## Cystamine

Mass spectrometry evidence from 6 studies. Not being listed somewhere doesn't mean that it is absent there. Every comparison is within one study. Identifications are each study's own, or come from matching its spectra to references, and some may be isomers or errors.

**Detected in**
• left ventricle (Homo sapiens)  3 studies
• right ventricle (Homo sapiens)  2 studies
• blood serum (Homo sapiens)  1 study
• right atrium (Homo sapiens)  1 study
• heart (Mus musculus)  1 study
• liver (Mus musculus)  1 study

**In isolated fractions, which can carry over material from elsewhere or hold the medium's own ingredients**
• reactor water, culture medium (microbial community)  1 study

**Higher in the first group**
• dilated cardiomyopathy vs donor, females [left ventricular myocardium of human hearts]: 5x (n=5)
• ischemic cardiomyopathy vs donor, males [left ventricular myocardium of human hearts]: 2.7x (n=7)
• dilated cardiomyopathy vs donor, males [left ventricular myocardium of human hearts]: 4.2x (n=7)